**ydjY (Uncharacterized protein YdjY), Escherichia coli**

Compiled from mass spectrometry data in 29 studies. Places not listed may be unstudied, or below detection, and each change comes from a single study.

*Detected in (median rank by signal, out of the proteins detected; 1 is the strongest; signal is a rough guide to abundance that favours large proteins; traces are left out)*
- biofilm; no. 590 of 2400 (1 study)
- adhered cells; no. 630 of 1000 (1 study)
- cultured cells; no. 990 of 2100 (18 studies, middle half 720 to 1200)

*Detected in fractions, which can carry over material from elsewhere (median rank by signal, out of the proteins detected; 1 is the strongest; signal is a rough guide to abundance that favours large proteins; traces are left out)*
- cultured cells, Tris/Triton X-100-soluble fraction; no. 110 of 820 (1 study)
- cultured cells, outer membrane; no. 80 of 400 (1 study)
- cultured cells, insoluble fraction; no. 460 of 1900 (1 study)

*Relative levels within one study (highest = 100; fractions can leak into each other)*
- fractions of cultured cells: membrane vesicles, gradient fraction 4 100, membrane vesicles, gradient fraction 3 96, membrane vesicles, gradient fraction 2 93, membrane vesicles, gradient fraction 5 85, down to membrane vesicles 43
- fractions of cultured cells: Tris/Triton X-100-soluble fraction 100, Tris/SDS-soluble fraction 8

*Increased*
- Escherichia coli BW25113 cells grown anaerobically in LB with nitrate; mnmA deletion vs wild type: 1.8x (n=3)

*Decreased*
- Escherichia coli BW25113 cultures; CP4-57 prophage deletion vs wild type, mid-log in LB: 1.7x (n=3)
- uropathogenic Escherichia coli CFT073 cells grown in MOPS glucose minimal medium; aerobic vs anaerobic growth, wild type: 11x (n=3)
- Escherichia coli K-12 MG1655 cells grown in MOPS glucose minimal medium; aerobic vs anaerobic growth, wild type: 34x (n=3)
- Escherichia coli K-12 cells growing in LB; 90 min outgrowth vs stationary phase (0 min): quantified only in 0 min (n=2)
- Escherichia coli K-12 MG1655 cultures; lon E240K suppressor vs rnpA49 parent, both at 30 C: 2.7x (n=2)
- Escherichia coli K-12 MG1655 cultures; lon E240K suppressor vs rnpA49 parent, both at 40 C: 2.5x (n=2)
- Escherichia coli K-12 MG1655 cultures; 5x rnpA49 amplification vs rnpA49 parent, both at 30 C: 1.8x (n=2)
- Escherichia coli K-12 MG1655 cultures; 5x rnpA49 amplification vs rnpA49 parent, both at 40 C: 1.7x (n=2)
- Escherichia coli ATCC 25922 cells grown in LB to early stationary phase; corramycin (0.125x MIC) vs DMSO: 1.6x (n=4)
- soluble fraction of E. coli delta metC cells grown in minimal medium to stationary phase; Resc4 expression vs natural metC expression: quantified only in metC soluble (n=3)

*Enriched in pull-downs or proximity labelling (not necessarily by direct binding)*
- anti-FLAG pull-downs from Escherichia coli K12 lysate with TEV elution; RpoB-SPA pull-down vs untagged K12 mock pull-down: quantified only in RpoB bait (n=3, technical repeats)

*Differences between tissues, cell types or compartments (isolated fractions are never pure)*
- Escherichia coli K-12 MG1655 cells grown in LB to early stationary phase; Tris/Triton X-100-soluble fraction vs Tris-soluble fraction: quantified only in Triton-soluble (n=3)
- Escherichia coli K-12 MG1655 cells grown in LB to early stationary phase; Tris/SDS-soluble fraction vs Tris-soluble fraction: quantified only in SDS-soluble (n=3)